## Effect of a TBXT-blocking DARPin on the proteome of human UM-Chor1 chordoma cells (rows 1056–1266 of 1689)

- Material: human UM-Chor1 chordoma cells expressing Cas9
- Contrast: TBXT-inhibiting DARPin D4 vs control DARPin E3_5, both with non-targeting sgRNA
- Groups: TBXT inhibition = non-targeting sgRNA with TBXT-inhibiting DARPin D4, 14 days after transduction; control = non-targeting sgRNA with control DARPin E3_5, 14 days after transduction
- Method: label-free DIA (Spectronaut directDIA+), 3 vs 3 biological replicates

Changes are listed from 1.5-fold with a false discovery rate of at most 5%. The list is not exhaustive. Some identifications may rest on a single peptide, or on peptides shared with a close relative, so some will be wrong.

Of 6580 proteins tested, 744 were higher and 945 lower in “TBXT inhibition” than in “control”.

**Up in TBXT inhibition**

| gene | protein | factor | consistent replicates |
| --- | --- | --- | --- |
| YBEY | Endoribonuclease YbeY | 1.6× | 3/3 |
| TBRG4 | FAST kinase domain-containing protein 4 | 1.6× | 3/3 |
| DDX10 | Probable ATP-dependent RNA helicase DDX10 | 1.6× | 3/3 |
| PLEKHF1 | Pleckstrin homology domain-containing family F member 1 | 1.6× | 3/3 |
| CFL2 | Cofilin-2 | 1.6× | 3/3 |
| MMAB | Corrinoid adenosyltransferase MMAB | 1.6× | 3/3 |
| MRPL50 | Large ribosomal subunit protein mL50 | 1.6× | 3/3 |
| WDR43 | WD repeat-containing protein 43 | 1.6× | 3/3 |
| TMEM38B | Trimeric intracellular cation channel type B | 1.6× | 3/3 |
| NRP1 | Neuropilin-1 | 1.6× | 3/3 |
| GPR155 | Lysosomal cholesterol signaling protein | 1.6× | 3/3 |
| NMRAL1 | NmrA-like family domain-containing protein 1 | 1.6× | 3/3 |
| PGAM5 | Serine/threonine-protein phosphatase PGAM5, mitochondrial | 1.6× | 3/3 |
| LAMTOR2 | Ragulator complex protein LAMTOR2 | 1.6× | 3/3 |
| SSBP1 | Single-stranded DNA-binding protein, mitochondrial | 1.6× | 3/3 |
| WDR74 | WD repeat-containing protein 74 | 1.6× | 3/3 |
| SLC25A52/SLC25A51 | Mitochondrial nicotinamide adenine dinucleotide transporter SLC25A52 | 1.6× | 3/3 |
| DHODH | Dihydroorotate dehydrogenase (quinone), mitochondrial | 1.6× | 3/3 |
| WARS2 | Tryptophan--tRNA ligase, mitochondrial | 1.6× | 3/3 |
| PI4K2A | Phosphatidylinositol 4-kinase type 2-alpha | 1.6× | 3/3 |
| TMA16 | Translation machinery-associated protein 16 | 1.6× | 3/3 |
| DRG1 | Developmentally-regulated GTP-binding protein 1 | 1.6× | 3/3 |
| NDUFA9 | NADH dehydrogenase [ubiquinone] 1 alpha subcomplex subunit 9, mitochondrial | 1.6× | 3/3 |
| TBL3 | Transducin beta-like protein 3 | 1.6× | 3/3 |
| TSFM | Elongation factor Ts, mitochondrial | 1.6× | 3/3 |
| ITGA6 | Integrin alpha-6 | 1.6× | 3/3 |
| AJUBA | LIM domain-containing protein ajuba | 1.6× | 3/3 |
| GLRX2 | Glutaredoxin-2, mitochondrial | 1.6× | 3/3 |
| NOP14 | Nucleolar protein 14 | 1.6× | 3/3 |
| TAF7 | Transcription initiation factor TFIID subunit 7 | 1.6× | 3/3 |
| DBN1 | Drebrin | 1.6× | 3/3 |
| BICD2 | Protein bicaudal D homolog 2 | 1.6× | 3/3 |
| RND3 | Rho-related GTP-binding protein RhoE | 1.6× | 3/3 |
| LRRC41 | Leucine-rich repeat-containing protein 41 | 1.6× | 3/3 |
| SIL1 | Nucleotide exchange factor SIL1 | 1.6× | 3/3 |
| BLTP2 | Bridge-like lipid transfer protein family member 2 | 1.6× | 3/3 |
| CD99 | CD99 antigen | 1.6× | 3/3 |
| LAMC1 | Laminin subunit gamma-1 | 1.6× | 3/3 |
| CPNE7 | Copine-7 | 1.6× | 3/3 |
| RTN4 | Reticulon-4 | 1.6× | 3/3 |
| TMEM147 | BOS complex subunit TMEM147 | 1.6× | 3/3 |
| SIRPA | Tyrosine-protein phosphatase non-receptor type substrate 1 | 1.6× | 3/3 |
| CARD19 | Caspase recruitment domain-containing protein 19 | 1.6× | 3/3 |
| ABCC1 | Multidrug resistance-associated protein 1 | 1.6× | 3/3 |
| DNAJA3 | DnaJ homolog subfamily A member 3, mitochondrial | 1.6× | 3/3 |
| ZC3H15 | Zinc finger CCCH domain-containing protein 15 | 1.6× | 3/3 |
| ATP5ME | ATP synthase F(0) complex subunit e, mitochondrial | 1.6× | 3/3 |
| MICAL2 | [F-actin]-monooxygenase MICAL2 | 1.6× | 3/3 |
| AGPAT3 | 1-acyl-sn-glycerol-3-phosphate acyltransferase gamma | 1.6× | 3/3 |
| PWP1 | Periodic tryptophan protein 1 homolog | 1.6× | 3/3 |
| HIGD1A | HIG1 domain family member 1A, mitochondrial | 1.6× | 3/3 |
| MICU2 | Calcium uptake protein 2, mitochondrial | 1.6× | 3/3 |
| ME2 | NAD-dependent malic enzyme, mitochondrial | 1.6× | 3/3 |
| RIOX2 | Ribosomal oxygenase 2 | 1.6× | 3/3 |
| MRPL20 | Large ribosomal subunit protein bL20m | 1.6× | 3/3 |
| FAHD1 | Oxaloacetate tautomerase FAHD1, mitochondrial | 1.6× | 3/3 |
| MGAT1 | Alpha-1,3-mannosyl-glycoprotein 2-beta-N-acetylglucosaminyltransferase | 1.6× | 3/3 |
| SLC15A4 | Solute carrier family 15 member 4 | 1.6× | 3/3 |
| BCKDK | Branched-chain alpha-ketoacid dehydrogenase kinase | 1.6× | 3/3 |
| TIMM44 | Mitochondrial import inner membrane translocase subunit TIM44 | 1.6× | 3/3 |
| ATP5PD | ATP synthase peripheral stalk subunit d, mitochondrial | 1.6× | 3/3 |
| OGDH | 2-oxoglutarate dehydrogenase complex component E1 | 1.6× | 3/3 |
| EPB41 | Protein 4.1 | 1.6× | 3/3 |
| RPL7L1 | Ribosomal protein uL30-like | 1.6× | 3/3 |
| NRDE2 | Nuclear exosome regulator NRDE2 | 1.6× | 3/3 |
| NF2 | Merlin | 1.6× | 3/3 |
| SEC22B | Vesicle-trafficking protein SEC22b | 1.6× | 3/3 |
| HSPA9 | Stress-70 protein, mitochondrial | 1.6× | 3/3 |
| RPF2 | Ribosome production factor 2 homolog | 1.6× | 3/3 |
| MMP14 | Matrix metalloproteinase-14 | 1.6× | 3/3 |
| QPCTL | Glutaminyl-peptide cyclotransferase-like protein | 1.6× | 3/3 |
| FRA10AC1 | Protein FRA10AC1 | 1.6× | 3/3 |
| MFSD5 | Molybdate-anion transporter | 1.6× | 3/3 |
| HTRA1 | Serine protease HTRA1 | 1.6× | 3/3 |
| OPA1 | Dynamin-like GTPase OPA1, mitochondrial | 1.6× | 3/3 |
| TMEM35B | Transmembrane protein 35B | 1.6× | 3/3 |
| ADA | Adenosine deaminase | 1.6× | 3/3 |
| PDP1 | [Pyruvate dehydrogenase [acetyl-transferring]]-phosphatase 1, mitochondrial | 1.6× | 3/3 |
| NOC2L | Nucleolar complex protein 2 homolog | 1.6× | 3/3 |
| TXNRD1 | Thioredoxin reductase 1, cytoplasmic | 1.6× | 3/3 |
| IQSEC2 | IQ motif and SEC7 domain-containing protein 2 | 1.6× | 3/3 |
| SDCBP | Syntenin-1 | 1.6× | 3/3 |
| PLEKHM1 | Pleckstrin homology domain-containing family M member 1 | 1.6× | 3/3 |
| BTBD9 | BTB/POZ domain-containing protein 9 | 1.6× | 3/3 |
| NOL11 | Nucleolar protein 11 | 1.6× | 3/3 |
| CMC1 | COX assembly mitochondrial protein homolog | 1.6× | 3/3 |
| UBR5 | E3 ubiquitin-protein ligase UBR5 | 1.6× | 3/3 |
| ATP13A3 | Polyamine-transporting ATPase 13A3 | 1.6× | 3/3 |
| TNFAIP8 | Tumor necrosis factor alpha-induced protein 8 | 1.6× | 3/3 |
| MOSPD1 | Motile sperm domain-containing protein 1 | 1.6× | 3/3 |
| SNX19 | Sorting nexin-19 | 1.6× | 3/3 |
| LPCAT2 | Lysophosphatidylcholine acyltransferase 2 | 1.6× | 3/3 |
| ITM2A | Integral membrane protein 2A | 1.6× | 3/3 |
| ACVR1B | Activin receptor type-1B | 1.6× | 2/2 |
| RTF2 | Replication termination factor 2 | 1.6× | 3/3 |
| AUP1 | Lipid droplet-regulating VLDL assembly factor AUP1 | 1.6× | 3/3 |
| REEP5 | Receptor expression-enhancing protein 5 | 1.6× | 3/3 |
| SDAD1 | Protein SDA1 homolog | 1.6× | 3/3 |
| B3GALT6 | Beta-1,3-galactosyltransferase 6 | 1.6× | 3/3 |
| GNL3 | Guanine nucleotide-binding protein-like 3 | 1.6× | 3/3 |
| ITM2C | Integral membrane protein 2C | 1.6× | 3/3 |
| MCUB | Calcium uniporter regulatory subunit MCUb, mitochondrial | 1.6× | 3/3 |
| COX20 | Cytochrome c oxidase assembly protein COX20, mitochondrial | 1.6× | 3/3 |
| DLST | Dihydrolipoyllysine-residue succinyltransferase component of 2-oxoglutarate dehydrogenase complex, mitochondrial | 1.6× | 3/3 |
| TUSC2 | Tumor suppressor candidate 2 | 1.6× | 3/3 |
| JUN | Transcription factor Jun | 1.6× | 3/3 |

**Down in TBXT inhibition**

| symbol | name | factor | consistent replicates |
| --- | --- | --- | --- |
| METTL26 | Methyltransferase-like 26 | 1.8× | 3/3 |
| PCIF1 | mRNA (2'-O-methyladenosine-N(6)-)-methyltransferase | 1.8× | 2/2 |
| NCAPG2 | Condensin-2 complex subunit G2 | 1.8× | 3/3 |
| ZNF460 | Zinc finger protein 460 | 1.8× | 3/3 |
| NEDD1 | Protein NEDD1 | 1.8× | 3/3 |
| WWP2 | NEDD4-like E3 ubiquitin-protein ligase WWP2 | 1.8× | 3/3 |
| INPP4B | Inositol polyphosphate 4-phosphatase type II | 1.8× | 3/3 |
| SPC25 | Kinetochore protein Spc25 | 1.8× | 3/3 |
| MAP4K2 | Mitogen-activated protein kinase kinase kinase kinase 2 | 1.8× | 3/3 |
| UBE2O | (E3-independent) E2 ubiquitin-conjugating enzyme | 1.8× | 3/3 |
| RCC2 | Protein RCC2 | 1.8× | 3/3 |
| ALDOC | Fructose-bisphosphate aldolase C | 1.8× | 3/3 |
| MACROD1 | ADP-ribose glycohydrolase MACROD1 | 1.8× | 3/3 |
| NUDT15 | Nucleotide triphosphate diphosphatase NUDT15 | 1.8× | 3/3 |
| ALAD | Delta-aminolevulinic acid dehydratase | 1.8× | 3/3 |
| CFL1 | Cofilin-1 | 1.8× | 3/3 |
| EXOSC5 | Exosome complex component RRP46 | 1.8× | 3/3 |
| PHKA2 | Phosphorylase b kinase regulatory subunit alpha, liver isoform | 1.8× | 3/3 |
| NDOR1 | NADPH-dependent diflavin oxidoreductase 1 | 1.8× | 3/3 |
| NRAS | GTPase NRas | 1.8× | 3/3 |
| DSTN | Destrin | 1.8× | 3/3 |
| CBR3 | Carbonyl reductase [NADPH] 3 | 1.8× | 3/3 |
| STOM | Stomatin | 1.8× | 3/3 |
| SPPL2A | Signal peptide peptidase-like 2A | 1.8× | 3/3 |
| PYGM | Glycogen phosphorylase, muscle form | 1.8× | 3/3 |
| PCBP3 | Poly(rC)-binding protein 3 | 1.8× | 3/3 |
| STAG1 | Cohesin subunit SA-1 | 1.8× | 3/3 |
| FBXL12 | F-box/LRR-repeat protein 12 | 1.8× | 3/3 |
| TMEM9B | Transmembrane protein 9B | 1.8× | 3/3 |
| DGKA | Diacylglycerol kinase alpha | 1.8× | 3/3 |
| MB21D2 | Nucleotidyltransferase MB21D2 | 1.8× | 3/3 |
| IRF9 | Interferon regulatory factor 9 | 1.8× | 3/3 |
| ARHGAP23 | Rho GTPase-activating protein 23 | 1.8× | 3/3 |
| MAD2L1BP | MAD2L1-binding protein | 1.8× | 3/3 |
| STK3 | Serine/threonine-protein kinase 3 | 1.8× | 3/3 |
| CDK15 | Cyclin-dependent kinase 15 | 1.8× | 3/3 |
| PSAT1 | Phosphoserine aminotransferase | 1.8× | 3/3 |
| ADH5 | Alcohol dehydrogenase class-3 | 1.8× | 3/3 |
| HSP90AA1 | Heat shock protein HSP 90-alpha | 1.8× | 3/3 |
| HMGB3 | High mobility group protein B3 | 1.8× | 3/3 |
| B2M | Beta-2-microglobulin | 1.8× | 3/3 |
| VAV2 | Guanine nucleotide exchange factor VAV2 | 1.8× | 3/3 |
| HSPA4L | Heat shock 70 kDa protein 4L | 1.8× | 3/3 |
| LLGL2 | LLGL scribble cell polarity complex component 2 | 1.8× | 3/3 |
| VCL | Vinculin | 1.8× | 3/3 |
| RBM19 | Probable RNA-binding protein 19 | 1.8× | 3/3 |
| TRIOBP | TRIO and F-actin-binding protein | 1.8× | 3/3 |
| HMGN3 | High mobility group nucleosome-binding domain-containing protein 3 | 1.8× | 3/3 |
| HPS5 | BLOC-2 complex member HPS5 | 1.8× | 3/3 |
| TRIM28 | Transcription intermediary factor 1-beta | 1.8× | 3/3 |
| BNIP3 | BCL2/adenovirus E1B 19 kDa protein-interacting protein 3 | 1.8× | 3/3 |
| ALS2CL | ALS2 C-terminal-like protein | 1.8× | 3/3 |
| GALK1 | Galactokinase | 1.8× | 3/3 |
| IRF5 | Interferon regulatory factor 5 | 1.8× | 3/3 |
| AACS | Acetoacetyl-CoA synthetase | 1.7× | 3/3 |
| PPM1F | Protein phosphatase 1F | 1.7× | 3/3 |
| LMO7 | LIM domain only protein 7 | 1.7× | 3/3 |
| PFKL | ATP-dependent 6-phosphofructokinase, liver type | 1.7× | 3/3 |
| TEAD1 | Transcriptional enhancer factor TEF-1 | 1.7× | 3/3 |
| MYD88 | Myeloid differentiation primary response protein MyD88 | 1.7× | 3/3 |
| NCAPH | Condensin complex subunit 2 | 1.7× | 3/3 |
| UNC13B | Protein unc-13 homolog B | 1.7× | 3/3 |
| TP53I3 | Quinone oxidoreductase PIG3 | 1.7× | 3/3 |
| TIA1 | Cytotoxic granule associated RNA binding protein TIA1 | 1.7× | 3/3 |
| FAM120C | Constitutive coactivator of PPAR-gamma-like protein 2 | 1.7× | 3/3 |
| SIPA1 | Signal-induced proliferation-associated protein 1 | 1.7× | 3/3 |
| KCTD21 | BTB/POZ domain-containing protein KCTD21 | 1.7× | 3/3 |
| HDAC6 | Protein deacetylase HDAC6 | 1.7× | 3/3 |
| RAB39B | Ras-related protein Rab-39B | 1.7× | 3/3 |
| DOCK5 | Dedicator of cytokinesis protein 5 | 1.7× | 3/3 |
| PCDH1 | Protocadherin-1 | 1.7× | 3/3 |
| MIF4GD | MIF4G domain-containing protein | 1.7× | 3/3 |
| EVPL | Envoplakin | 1.7× | 3/3 |
| TOPBP1 | DNA topoisomerase 2-binding protein 1 | 1.7× | 3/3 |
| PEPD | Xaa-Pro dipeptidase | 1.7× | 3/3 |
| PPIC | Peptidyl-prolyl cis-trans isomerase C | 1.7× | 3/3 |
| NXN | Nucleoredoxin | 1.7× | 3/3 |
| TBCEL | Tubulin-specific chaperone cofactor E-like protein | 1.7× | 3/3 |
| RANBP1 | Ran-specific GTPase-activating protein | 1.7× | 3/3 |
| APOBEC3C | DNA dC->dU-editing enzyme APOBEC-3C | 1.7× | 3/3 |
| NFIX | Nuclear factor 1 X-type | 1.7× | 3/3 |
| LSR | Lipolysis-stimulated lipoprotein receptor | 1.7× | 3/3 |
| PRKAR1B | cAMP-dependent protein kinase type I-beta regulatory subunit | 1.7× | 3/3 |
| UBXN7 | UBX domain-containing protein 7 | 1.7× | 3/3 |
| CYRIA | CYFIP-related Rac1 interactor A | 1.7× | 3/3 |
| BLVRA | Biliverdin reductase A | 1.7× | 3/3 |
| PTPA | Serine/threonine-protein phosphatase 2A activator | 1.7× | 3/3 |
| PPP2CB | Serine/threonine-protein phosphatase 2A catalytic subunit beta isoform | 1.7× | 3/3 |
| TM7SF3 | Transmembrane 7 superfamily member 3 | 1.7× | 3/3 |
| NARS2 | Asparaginyl-tRNA synthetase | 1.7× | 3/3 |
| DNAJC9 | DnaJ homolog subfamily C member 9 | 1.7× | 3/3 |
| OSBPL1A | Oxysterol-binding protein-related protein 1 | 1.7× | 3/3 |
| FAM200C | Protein FAM200C | 1.7× | 3/3 |
| ZC3H7A | Zinc finger CCCH domain-containing protein 7A | 1.7× | 3/3 |
| ORC1 | Origin recognition complex subunit 1 | 1.7× | 2/2 |
| PEG3 | Paternally-expressed gene 3 protein | 1.7× | 2/2 |
| AURKA | Aurora kinase A | 1.7× | 3/3 |
| HLA-B | HLA class I histocompatibility antigen, B alpha chain | 1.7× | 3/3 |
| DVL3 | Segment polarity protein dishevelled homolog DVL-3 | 1.7× | 2/2 |
| CD81 | CD81 antigen | 1.7× | 3/3 |
| MVK | Mevalonate kinase | 1.7× | 3/3 |
| BLMH | Bleomycin hydrolase | 1.7× | 3/3 |
| TTC28 | Tetratricopeptide repeat protein 28 | 1.7× | 3/3 |
| PDLIM7 | PDZ and LIM domain protein 7 | 1.7× | 3/3 |
| MCC | Colorectal mutant cancer protein | 1.7× | 3/3 |